Amuc_0431, Pyruvate kinase in Akkermansia muciniphila

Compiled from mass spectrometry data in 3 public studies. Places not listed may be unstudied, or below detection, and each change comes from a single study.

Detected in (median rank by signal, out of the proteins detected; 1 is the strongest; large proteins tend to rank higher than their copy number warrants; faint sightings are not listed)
- cultured cells | rank 390 of 1100 (2 studies, 320 to 470)

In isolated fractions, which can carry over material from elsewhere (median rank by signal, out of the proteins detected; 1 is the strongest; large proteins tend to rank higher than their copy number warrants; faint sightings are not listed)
- cultured cells, EV-free supernatant | rank 300 of 1000 (1 study)

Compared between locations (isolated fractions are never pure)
- secreted fractions of Akkermansia muciniphila culture medium; extracellular vesicles vs EV-free supernatant: 7× lower (n=3)